Oryctolagus cuniculus Glutathione S-transferase alpha I (GSTA5)

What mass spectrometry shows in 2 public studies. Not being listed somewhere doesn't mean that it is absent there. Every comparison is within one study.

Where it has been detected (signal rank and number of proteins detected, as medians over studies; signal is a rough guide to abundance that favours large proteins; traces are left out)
liver (Oryctolagus cuniculus with Rabbit haemorrhagic disease virus) | rank 95 of 1200 (1 study)
liver | rank 130 of 1100 (1 study)
heart left ventricle | rank 1600 of 4300 (1 study)